## PA14_10530 Putative transcriptional regulator, GntR family, Pseudomonas aeruginosa

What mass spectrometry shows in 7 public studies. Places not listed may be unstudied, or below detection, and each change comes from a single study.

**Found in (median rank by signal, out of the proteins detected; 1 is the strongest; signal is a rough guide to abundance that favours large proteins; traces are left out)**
- pellicle biofilm [no. 670 of 1800 (1 study)]
- cultured cells [no. 1200 of 2700 (5 studies, 330 to 1400)]

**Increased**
- Pseudomonas aeruginosa PA14 liquid cultures; 6 h vs 1 h of growth: 1.9x (n=4)

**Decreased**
- Pseudomonas aeruginosa UCBPP-PA14 cells in MOPS minimal medium; nutrient-replete growth vs 48 h nitrogen starvation: 13x (n=4)